== Schizosaccharomyces pombe SPBC3B8.08, Uncharacterized protein C3B8.8 ==

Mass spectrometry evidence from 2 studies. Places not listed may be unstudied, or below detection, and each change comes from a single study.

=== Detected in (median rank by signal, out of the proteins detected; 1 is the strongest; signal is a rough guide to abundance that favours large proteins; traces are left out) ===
- cultured cells [rank 2200 of 3600 (1 study)]

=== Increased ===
- phosphate-free medium for 8 h vs before starvation — Schizosaccharomyces pombe whole-cell lysates — 1.7×
- phosphate-free medium for 12 h vs before starvation — Schizosaccharomyces pombe whole-cell lysates — 1.7×
- phosphate-free medium for 24 h vs before starvation — Schizosaccharomyces pombe whole-cell lysates — 1.8×